## Protein content of cisplatin-exposed human A549 lung adenocarcinoma cells, with and without metformin, combined [1-266 of 800]

A549 is a human non-small-cell lung adenocarcinoma line used to model cisplatin response and resistance. Cisplatin is a platinum drug that kills cells by cross-linking DNA. Here, cisplatin-exposed A549 cells were cultured with heavy or light lysine, with or without metformin, and the two populations were mixed before analysis, so the list reflects both conditions combined. Metformin is often reported to enhance cisplatin sensitivity, but in this study it impaired cisplatin's effects on cell size and proliferation.

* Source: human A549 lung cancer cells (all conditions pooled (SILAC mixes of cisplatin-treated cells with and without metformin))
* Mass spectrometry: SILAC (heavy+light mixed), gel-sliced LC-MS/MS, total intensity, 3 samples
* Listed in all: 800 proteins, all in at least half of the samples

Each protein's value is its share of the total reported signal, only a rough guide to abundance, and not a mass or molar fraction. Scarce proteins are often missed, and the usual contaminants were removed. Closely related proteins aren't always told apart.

1. ALDH1A1 – Aldehyde dehydrogenase 1A1; 98000 ppm
2. KRT8 – Keratin, type II cytoskeletal 8; 77000 ppm
3. ACTB – Actin, cytoplasmic 1; 36000 ppm
4. FLNA – Filamin-A; 36000 ppm
5. ALDH3A1 – Aldehyde dehydrogenase, dimeric NADP-preferring; 33000 ppm
6. ANXA2/ANXA2P2 – Annexin A2; 32000 ppm
7. AKR1B1 – Aldo-keto reductase family 1 member B1; 31000 ppm
8. AKR1B10 – Aldo-keto reductase family 1 member B10; 31000 ppm
9. KRT18 – Keratin, type I cytoskeletal 18; 29000 ppm
10. PKM – Pyruvate kinase PKM; 27000 ppm
11. ACTN4 – Alpha-actinin-4; 22000 ppm
12. HSP90AB1/HSP90AB3P – Heat shock protein HSP 90-beta; 21000 ppm
13. GAPDH – Glyceraldehyde-3-phosphate dehydrogenase; 20000 ppm
14. TKT – Transketolase; 18000 ppm
15. PRDX1 – Peroxiredoxin-1; 17000 ppm
16. KRT7 – Keratin, type II cytoskeletal 7; 17000 ppm
17. MYH9 – Myosin-9; 16000 ppm
18. ANXA1 – Annexin A1; 15000 ppm
19. ENO1 – Alpha-enolase; 15000 ppm
20. G6PD – Glucose-6-phosphate 1-dehydrogenase; 14000 ppm
21. LDHB – L-lactate dehydrogenase B chain; 14000 ppm
22. NQO1 – NAD(P)H dehydrogenase [quinone] 1; 13000 ppm
23. PGD – 6-phosphogluconate dehydrogenase, decarboxylating; 13000 ppm
24. PLEC – Plectin; 9700 ppm
25. TGM2 – Protein-glutamine gamma-glutamyltransferase 2; 9600 ppm
26. TUBA1B – Tubulin alpha-1B chain; 9100 ppm
27. HSP90AA1 – Heat shock protein HSP 90-alpha; 9100 ppm
28. YWHAE – 14-3-3 protein epsilon; 8600 ppm
29. P4HB – Protein disulfide-isomerase; 8300 ppm
30. EEF1A1/EEF1A1P5 – Elongation factor 1-alpha 1; 7800 ppm
31. AKR1C3/AKR1C4 – Aldo-keto reductase family 1 member C3; 7400 ppm
32. LDHA – L-lactate dehydrogenase A chain; 7300 ppm
33. FLNB – Filamin-B; 6700 ppm
34. HSPA8 – Heat shock cognate 71 kDa protein; 6600 ppm
35. TUBB4B – Tubulin beta-4B chain; 6500 ppm
36. YWHAZ – 14-3-3 protein zeta/delta; 6300 ppm
37. TPI1 – Triosephosphate isomerase; 5700 ppm
38. ALDOA – Fructose-bisphosphate aldolase A; 5700 ppm
39. EEF2 – Elongation factor 2; 5600 ppm
40. VCP – Transitional endoplasmic reticulum ATPase; 5500 ppm
41. AHNAK – Neuroblast differentiation-associated protein AHNAK; 5400 ppm
42. GPI – Glucose-6-phosphate isomerase; 5200 ppm
43. PGK1 – Phosphoglycerate kinase 1; 5200 ppm
44. TALDO1 – Transaldolase; 4900 ppm
45. UGDH – UDP-glucose 6-dehydrogenase; 4600 ppm
46. HSPD1 – 60 kDa heat shock protein, mitochondrial; 4300 ppm
47. ACTC1/ACTA1/ACTA2/… – Actin, alpha cardiac muscle 1; 4100 ppm
48. UCHL1 – Ubiquitin carboxyl-terminal hydrolase isozyme L1; 4000 ppm
49. HSP90B1 – Endoplasmin; 4000 ppm
50. GSTP1 – Glutathione S-transferase P; 3400 ppm
51. MSN – Moesin; 3000 ppm
52. NCL – Nucleolin; 2700 ppm
53. TLN1 – Talin-1; 2600 ppm
54. TAGLN2 – Transgelin-2; 2600 ppm
55. AKR1C1 – Aldo-keto reductase family 1 member C1; 2500 ppm
56. TUBB – Tubulin beta chain; 2500 ppm
57. MDH2 – Malate dehydrogenase, mitochondrial; 2500 ppm
58. ACTN1 – Alpha-actinin-1; 2400 ppm
59. AKR1A1 – Aldo-keto reductase family 1 member A1; 2400 ppm
60. CTSD – Cathepsin D; 2100 ppm
61. NME2/NME2P1 – Nucleoside diphosphate kinase B; 2100 ppm
62. EPHX1 – Epoxide hydrolase 1; 2100 ppm
63. CLTC – Clathrin heavy chain 1; 2000 ppm
64. IQGAP1 – Ras GTPase-activating-like protein IQGAP1; 1800 ppm
65. HNRNPK – Heterogeneous nuclear ribonucleoprotein K; 1800 ppm
66. VCL – Vinculin; 1800 ppm
67. AHCY – Adenosylhomocysteinase; 1800 ppm
68. TPM3 – Tropomyosin alpha-3 chain; 1700 ppm
69. HSPA5 – Endoplasmic reticulum chaperone BiP; 1700 ppm
70. PDIA3 – Protein disulfide-isomerase A3; 1700 ppm
71. XRCC5 – X-ray repair cross-complementing protein 5; 1700 ppm
72. RAN – GTP-binding nuclear protein Ran; 1700 ppm
73. UBC/UBB/RPS27A – Polyubiquitin-C; 1600 ppm
74. ITGB1 – Integrin beta-1; 1600 ppm
75. HSPA1A/HSPA1B – Heat shock 70 kDa protein 1A; 1500 ppm
76. CFL1 – Cofilin-1; 1500 ppm
77. CALR – Calreticulin; 1500 ppm
78. NAMPT – Nicotinamide phosphoribosyltransferase; 1400 ppm
79. UBA1 – Ubiquitin-like modifier-activating enzyme 1; 1400 ppm
80. SLC3A2 – Amino acid transporter heavy chain SLC3A2; 1400 ppm
81. ANXA4 – Annexin A4; 1300 ppm
82. STIP1 – Stress-induced-phosphoprotein 1; 1300 ppm
83. FDXR – NADPH:adrenodoxin oxidoreductase, mitochondrial; 1200 ppm
84. STRAP – Serine-threonine kinase receptor-associated protein; 1200 ppm
85. RPS3 – Small ribosomal subunit protein uS3; 1200 ppm
86. FASN – Fatty acid synthase; 1100 ppm
87. YWHAQ – 14-3-3 protein theta; 1100 ppm
88. ALDH2 – Aldehyde dehydrogenase, mitochondrial; 1100 ppm
89. HSPA9 – Stress-70 protein, mitochondrial; 1100 ppm
90. CANX – Calnexin; 1000 ppm
91. ETFA – Electron transfer flavoprotein subunit alpha, mitochondrial; 1000 ppm
92. PA2G4 – Proliferation-associated protein 2G4; 1000 ppm
93. PYGB – Glycogen phosphorylase, brain form; 1000 ppm
94. TXNRD1 – Thioredoxin reductase 1, cytoplasmic; 970 ppm
95. RPS4X/RPS4Y2/RPS4Y1 – Small ribosomal subunit protein eS4, X isoform; 970 ppm
96. PRKDC – DNA-dependent protein kinase catalytic subunit; 950 ppm
97. YWHAG – 14-3-3 protein gamma; 950 ppm
98. PDIA4 – Protein disulfide-isomerase A4; 920 ppm
99. EIF4A1 – Eukaryotic initiation factor 4A-I; 920 ppm
100. H1-2 – Histone H1.2; 920 ppm
101. DYNC1H1 – Cytoplasmic dynein 1 heavy chain 1; 910 ppm
102. RPL6 – Large ribosomal subunit protein eL6; 900 ppm
103. RPS2 – Small ribosomal subunit protein uS5; 880 ppm
104. PSMD2 – 26S proteasome non-ATPase regulatory subunit 2; 870 ppm
105. AHNAK2 – Protein AHNAK2; 850 ppm
106. HSPA4 – Heat shock 70 kDa protein 4; 830 ppm
107. SFN – 14-3-3 protein sigma; 820 ppm
108. BASP1 – Brain acid soluble protein 1; 810 ppm
109. SPTAN1 – Spectrin alpha chain, non-erythrocytic 1; 810 ppm
110. RPS3A – Small ribosomal subunit protein eS1; 800 ppm
111. IDH1 – Isocitrate dehydrogenase [NADP] cytoplasmic; 780 ppm
112. ACADVL – Very long-chain specific acyl-CoA dehydrogenase, mitochondrial; 750 ppm
113. CD44 – CD44 antigen; 740 ppm
114. ECH1 – Delta(3,5)-Delta(2,4)-dienoyl-CoA isomerase, mitochondrial; 720 ppm
115. PGAM1/PGAM2 – Phosphoglycerate mutase 1; 700 ppm
116. KYNU – Kynureninase; 690 ppm
117. PSMD11 – 26S proteasome non-ATPase regulatory subunit 11; 680 ppm, seen in 2 of 3
118. AP2B1 – AP-2 complex subunit beta; 650 ppm
119. CLIC1 – Chloride intracellular channel protein 1; 630 ppm
120. PTGR1 – Prostaglandin reductase 1; 630 ppm
121. GANAB – Neutral alpha-glucosidase AB; 630 ppm
122. AKR1C2 – Aldo-keto reductase family 1 member C2; 630 ppm
123. NPM1 – Nucleophosmin; 620 ppm
124. RPLP0/RPLP0P6 – Large ribosomal subunit protein uL10; 620 ppm
125. ACO1 – Cytoplasmic aconitate hydratase; 610 ppm
126. HNRNPA1/HNRNPA1L2 – Heterogeneous nuclear ribonucleoprotein A1; 610 ppm
127. AARS1 – Alanine--tRNA ligase, cytoplasmic; 610 ppm
128. ATIC – Bifunctional purine biosynthesis protein ATIC; 590 ppm
129. ANXA5 – Annexin A5; 580 ppm
130. HSPB1 – Heat shock protein beta-1; 570 ppm
131. PABPC1 – Polyadenylate-binding protein 1; 570 ppm
132. HADHB – Trifunctional enzyme subunit beta, mitochondrial; 570 ppm
133. ACLY – ATP-citrate synthase; 560 ppm
134. RRBP1 – Ribosome-binding protein 1; 560 ppm
135. SND1 – Staphylococcal nuclease domain-containing protein 1; 560 ppm
136. PLOD2 – Procollagen-lysine,2-oxoglutarate 5-dioxygenase 2; 550 ppm
137. MDH1 – Malate dehydrogenase, cytoplasmic; 550 ppm
138. PEBP1 – Phosphatidylethanolamine-binding protein 1; 530 ppm
139. PTBP1 – Polypyrimidine tract-binding protein 1; 520 ppm
140. RPS8 – Small ribosomal subunit protein eS8; 520 ppm
141. XRCC6 – X-ray repair cross-complementing protein 6; 520 ppm
142. MVP – Major vault protein; 510 ppm
143. PLS3 – Plastin-3; 510 ppm
144. PRDX6 – Peroxiredoxin-6; 510 ppm
145. PLIN3 – Perilipin-3; 500 ppm
146. RPL10A – Large ribosomal subunit protein uL1; 500 ppm
147. EZR – Ezrin; 490 ppm
148. PFKP – ATP-dependent 6-phosphofructokinase, platelet type; 480 ppm, seen in 2 of 3
149. TPM4 – Tropomyosin alpha-4 chain; 480 ppm
150. PPIB – Peptidyl-prolyl cis-trans isomerase B; 470 ppm
151. CCT8 – T-complex protein 1 subunit theta; 470 ppm
152. HNRNPD – Heterogeneous nuclear ribonucleoprotein D0; 460 ppm
153. AK3 – GTP:AMP phosphotransferase AK3, mitochondrial; 460 ppm
154. LRPPRC – Leucine-rich PPR motif-containing protein, mitochondrial; 460 ppm
155. SPTBN1 – Spectrin beta chain, non-erythrocytic 1; 460 ppm
156. FSCN1 – Fascin; 450 ppm
157. CAPNS1 – Calpain small subunit 1; 450 ppm
158. ANXA6 – Annexin A6; 440 ppm
159. ETFB – Electron transfer flavoprotein subunit beta; 430 ppm
160. HMGB1/HMGB1P1 – High mobility group protein B1; 430 ppm
161. LASP1 – LIM and SH3 domain protein 1; 430 ppm
162. NNMT – Nicotinamide N-methyltransferase; 430 ppm
163. PARK7 – Parkinson disease protein 7; 430 ppm
164. YWHAB – 14-3-3 protein beta/alpha; 430 ppm
165. CS – Citrate synthase, mitochondrial; 430 ppm
166. KPNB1 – Importin subunit beta-1; 420 ppm
167. GAA – Lysosomal alpha-glucosidase; 420 ppm
168. RPL29 – Large ribosomal subunit protein eL29; 420 ppm
169. TUFM – Elongation factor Tu, mitochondrial; 410 ppm
170. CRYAB – Alpha-crystallin B chain; 410 ppm
171. NPEPPS – Puromycin-sensitive aminopeptidase; 400 ppm
172. RPL7 – Large ribosomal subunit protein uL30; 400 ppm
173. TPM2 – Tropomyosin beta chain; 400 ppm
174. ITGA3 – Integrin alpha-3; 400 ppm
175. RACK1 – Small ribosomal subunit protein RACK1; 400 ppm
176. SSB – Lupus La protein; 400 ppm
177. DDX39B/DDX39A – Spliceosome RNA helicase DDX39B; 390 ppm
178. TNKS1BP1 – 182 kDa tankyrase-1-binding protein; 380 ppm
179. HDLBP – Vigilin; 380 ppm
180. PSME1 – Proteasome activator complex subunit 1; 370 ppm
181. PSMA1 – Proteasome subunit alpha type-1; 370 ppm
182. GCN1 – Stalled ribosome sensor GCN1; 370 ppm
183. HADHA – Trifunctional enzyme subunit alpha, mitochondrial; 370 ppm
184. RPL18A – Large ribosomal subunit protein eL20; 360 ppm
185. RPL3 – Large ribosomal subunit protein uL3; 360 ppm
186. RAB11B/RAB11A – Ras-related protein Rab-11B; 350 ppm
187. MAP1B – Microtubule-associated protein 1B; 350 ppm
188. SET/SETSIP – Protein SET; 340 ppm
189. ANP32A/ANP32CP – Acidic leucine-rich nuclear phosphoprotein 32 family member A; 340 ppm
190. ANP32B – Acidic leucine-rich nuclear phosphoprotein 32 family member B; 340 ppm
191. SRI – Sorcin; 340 ppm
192. RDX – Radixin; 340 ppm
193. RPL7A – Large ribosomal subunit protein eL8; 340 ppm
194. RPL13A/RPL13AP3 – Large ribosomal subunit protein uL13; 330 ppm
195. BCAP31 – B-cell receptor-associated protein 31; 330 ppm
196. ARF4 – ADP-ribosylation factor 4; 330 ppm
197. PSMA5 – Proteasome subunit alpha type-5; 330 ppm
198. PGM1 – Phosphoglucomutase-1; 320 ppm
199. LTA4H – Leukotriene A-4 hydrolase; 320 ppm
200. GDI2 – Rab GDP dissociation inhibitor beta; 320 ppm
201. RAB5C – Ras-related protein Rab-5C; 320 ppm
202. GLUD1/GLUD2 – Glutamate dehydrogenase 1, mitochondrial; 310 ppm
203. IGF2BP1 – Insulin-like growth factor 2 mRNA-binding protein 1; 310 ppm
204. RPS11 – Small ribosomal subunit protein uS17; 310 ppm
205. COPA – Coatomer subunit alpha; 300 ppm
206. MYOF – Myoferlin; 300 ppm
207. VAT1 – Synaptic vesicle membrane protein VAT-1 homolog; 300 ppm
208. CCT7 – T-complex protein 1 subunit eta; 300 ppm
209. ATP2A2 – Sarcoplasmic/endoplasmic reticulum calcium ATPase 2; 300 ppm
210. RPL19 – Large ribosomal subunit protein eL19; 300 ppm
211. RPS9 – Small ribosomal subunit protein uS4; 300 ppm
212. LACTB2 – Endoribonuclease LACTB2; 290 ppm, seen in 2 of 3
213. ASPH – Aspartyl/asparaginyl beta-hydroxylase; 290 ppm
214. GSTO1 – Glutathione S-transferase omega-1; 290 ppm
215. RPL28 – Large ribosomal subunit protein eL28; 290 ppm
216. RPS7 – Small ribosomal subunit protein eS7; 280 ppm
217. EIF5A/EIF5AL1/EIF5A2 – Eukaryotic translation initiation factor 5A-1; 280 ppm
218. RAB1B/RAB1C – Ras-related protein Rab-1B; 280 ppm
219. ALDH3A2 – Aldehyde dehydrogenase family 3 member A2; 280 ppm
220. FKBP3 – Peptidyl-prolyl cis-trans isomerase FKBP3; 280 ppm
221. SEPTIN2 – Septin-2; 280 ppm
222. SEPTIN7 – Septin-7; 280 ppm
223. APMAP – Adipocyte plasma membrane-associated protein; 270 ppm
224. CAND1 – Cullin-associated NEDD8-dissociated protein 1; 270 ppm
225. HNRNPA2B1 – Heterogeneous nuclear ribonucleoproteins A2/B1; 270 ppm
226. USO1 – General vesicular transport factor p115; 270 ppm
227. IPO5 – Importin-5; 270 ppm
228. SUCLG2 – Succinate--CoA ligase [GDP-forming] subunit beta, mitochondrial; 270 ppm
229. TP53I3 – Quinone oxidoreductase PIG3; 270 ppm
230. CSE1L – Exportin-2; 270 ppm
231. MTHFD1 – C-1-tetrahydrofolate synthase, cytoplasmic; 260 ppm
232. PRDX3 – Thioredoxin-dependent peroxide reductase, mitochondrial; 260 ppm
233. KTN1 – Kinectin; 260 ppm
234. TCP1 – T-complex protein 1 subunit alpha; 260 ppm
235. LMNA – Prelamin-A/C; 250 ppm
236. ST13/ST13P4/ST13P5 – Hsc70-interacting protein; 250 ppm
237. AK2 – Adenylate kinase 2, mitochondrial; 240 ppm
238. HNRNPUL1 – Heterogeneous nuclear ribonucleoprotein U-like protein 1; 240 ppm
239. UGP2 – UTP--glucose-1-phosphate uridylyltransferase; 240 ppm
240. RPL11 – Large ribosomal subunit protein uL5; 240 ppm
241. PRDX4 – Peroxiredoxin-4; 240 ppm
242. PDCD6IP – Programmed cell death 6-interacting protein; 240 ppm
243. STAT1 – Signal transducer and activator of transcription 1-alpha/beta; 240 ppm
244. PCNA – Proliferating cell nuclear antigen; 240 ppm
245. SLC7A5 – Large neutral amino acids transporter small subunit 1; 230 ppm
246. EPRS1 – Bifunctional glutamate/proline--tRNA ligase; 230 ppm
247. OLA1 – Obg-like ATPase 1; 230 ppm
248. HDGF – Hepatoma-derived growth factor; 230 ppm
249. PSMC5 – 26S proteasome regulatory subunit 8; 230 ppm
250. HYOU1 – Hypoxia up-regulated protein 1; 230 ppm
251. RARS1 – Arginine--tRNA ligase, cytoplasmic; 220 ppm
252. IARS2 – Isoleucine--tRNA ligase, mitochondrial; 220 ppm
253. PPP2R1A – Serine/threonine-protein phosphatase 2A 65 kDa regulatory subunit A alpha isoform; 220 ppm
254. BZW1 – eIF5-mimic protein 2; 220 ppm
255. IARS1 – Isoleucine--tRNA ligase, cytoplasmic; 210 ppm
256. DPYSL2 – Dihydropyrimidinase-related protein 2; 210 ppm
257. SAE1 – SUMO-activating enzyme subunit 1; 210 ppm
258. COPB1 – Coatomer subunit beta; 210 ppm
259. CAPZB – F-actin-capping protein subunit beta; 210 ppm
260. TMED9 – Transmembrane emp24 domain-containing protein 9; 210 ppm
261. SOD2 – Superoxide dismutase [Mn], mitochondrial; 210 ppm
262. PPME1 – Protein phosphatase methylesterase 1; 210 ppm
263. MAP4 – Microtubule-associated protein 4; 200 ppm
264. STAT3 – Signal transducer and activator of transcription 3; 200 ppm, seen in 2 of 3
265. COPG1 – Coatomer subunit gamma-1; 200 ppm
266. PYCR1 – Pyrroline-5-carboxylate reductase 1, mitochondrial; 200 ppm

Aldehyde dehydrogenases (ALDH1A1, ALDH3A1) and aldo-keto reductases (AKR1B1, AKR1B10, AKR1C3) are among the most abundant proteins, together with NQO1 and the pentose phosphate enzymes G6PD and PGD. This pattern reflects the strong NRF2 activity of KEAP1-mutant A549 cells. Several of these enzymes have been linked to chemoresistance.